== Gallus gallus Uncharacterized protein (RPS19) ==

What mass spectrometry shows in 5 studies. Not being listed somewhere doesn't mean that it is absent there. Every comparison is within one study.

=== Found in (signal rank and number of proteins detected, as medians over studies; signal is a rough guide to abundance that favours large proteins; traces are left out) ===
• midbrain; no. 64 of 5800 (1 study)
• DT40 cells; no. 68 of 6100 (1 study)
• chondrogenic micromass culture; no. 130 of 5900 (1 study)
• skeletal muscle; no. 160 of 1000 (1 study)
• bursa of Fabricius (Gallus gallus with Reticuloendotheliosis virus); no. 390 of 5600 (1 study)
• liver; no. 190 of 1200 (1 study)

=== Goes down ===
• chondrogenic micromass cultures from chicken embryonic limb bud chondroprogenitor cells; day 15 vs day 1 of chondrogenic culture: 3.7× (n=3)
• chondrogenic micromass cultures from chicken embryonic limb bud chondroprogenitor cells; day 6 vs day 1 of chondrogenic culture: 8.1× (n=3)